Title: MDR1 – GTPase-activating protein GYP2, Saccharomyces cerevisiae [P53258]

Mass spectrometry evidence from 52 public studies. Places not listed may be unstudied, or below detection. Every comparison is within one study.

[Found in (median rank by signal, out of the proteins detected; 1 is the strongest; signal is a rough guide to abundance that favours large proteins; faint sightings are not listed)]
- cultured cells	no. 2000 of 3700 (44 studies, middle half 1500 to 2200)

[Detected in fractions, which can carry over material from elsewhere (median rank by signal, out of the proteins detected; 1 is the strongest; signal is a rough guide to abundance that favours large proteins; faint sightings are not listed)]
- cultured cells, 24,000 g pellet	no. 870 of 3400 (1 study)

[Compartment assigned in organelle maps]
- cytosol	yeast cells
- Golgi apparatus (UniProt gives cytoplasm)	yeast cells

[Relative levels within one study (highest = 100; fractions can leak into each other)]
- fractions of cultured cells: 24,000 g pellet 100, 12,000 g pellet 67, 78,000 g pellet 46, 6,000 g pellet 15, down to 3,000 g pellet 4

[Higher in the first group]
- tunicamycin (4 h) vs untreated — wild-type Saccharomyces cerevisiae cells grown in SCD medium — 1.9x (n=4)
- tunicamycin (4 h) vs untreated, in rpn4 deletion cells — wild-type Saccharomyces cerevisiae cells grown in SCD medium — 1.9x (n=4)
- 2 h glycerol at 37°C vs glucose, wild type — Saccharomyces cerevisiae BY4741 cells — 1.6x (n=4)
- 8 mM DTT (2 h) vs untreated — whole-cell homogenate of Saccharomyces cerevisiae (strain SSY122) cells grown in SCD medium — 2.2x (n=3)
- 2 ug/ml tunicamycin (3 h) vs untreated — whole-cell homogenate of Saccharomyces cerevisiae (strain SSY122) cells grown in SCD medium — 2.3x (n=3)
- vps1 deletion vs wild type — vacuoles isolated from Saccharomyces cerevisiae cells — 3.4x (n=3)

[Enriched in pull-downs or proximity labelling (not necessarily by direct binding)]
- eGFP-Atg8 pull-down vs untagged control — anti-GFP pull-downs from rapamycin-treated Saccharomyces cerevisiae cells — 2.9x (n=4)
- Hsp78-GFP pull-down vs control pull-down, both in rho0 cells — anti-GFP pull-downs from Saccharomyces cerevisiae rho0 cells lacking mitochondrial DNA grown in galactose medium — quantified only in rho0 Hsp78-GFP (n=4)

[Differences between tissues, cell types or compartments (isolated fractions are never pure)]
- Elo3-isolated ER membranes vs whole cell lysate — Saccharomyces cerevisiae cells expressing Elo3 bait grown in SCD complete medium — 1.5x higher (n=3)
- Rtn1-isolated ER membranes vs whole cell lysate — Saccharomyces cerevisiae cells expressing Rtn1 bait grown in SCD complete medium — 1.5x higher (n=3)

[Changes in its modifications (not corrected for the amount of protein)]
- S764 phosphorylation (P53258): starvation vs exponential growth — Saccharomyces cerevisiae BY4741 cells — 1.7x higher (n=2)
- S862 phosphorylation (P53258): nitrogen starvation vs exponential growth, wild type — Saccharomyces cerevisiae wild-type cells grown in synthetic dextrose complete medium — 1.9x lower (n=6)
- S871 phosphorylation (P53258): heat shock vs exponential growth, both untreated — Saccharomyces cerevisiae cells grown in SD medium — quantified only in exponential untreated (n=3)
- S871 phosphorylation (P53258): starvation vs exponential growth — Saccharomyces cerevisiae BY4741 cells — 2.4x lower (n=2)
- S874 phosphorylation (P53258): heat shock vs exponential growth, both untreated — Saccharomyces cerevisiae cells grown in SD medium — quantified only in exponential untreated (n=3)
- S874 phosphorylation (P53258): starvation vs exponential growth — Saccharomyces cerevisiae BY4741 cells — quantified only in Exponential (n=2)
- S935 phosphorylation (P53258): nitrogen starvation vs exponential growth, wild type — Saccharomyces cerevisiae wild-type cells grown in synthetic dextrose complete medium — 1.9x higher (n=6)
- T875 phosphorylation (P53258): nitrogen starvation vs exponential growth, wild type — Saccharomyces cerevisiae wild-type cells grown in synthetic dextrose complete medium — 3.8x lower (n=6)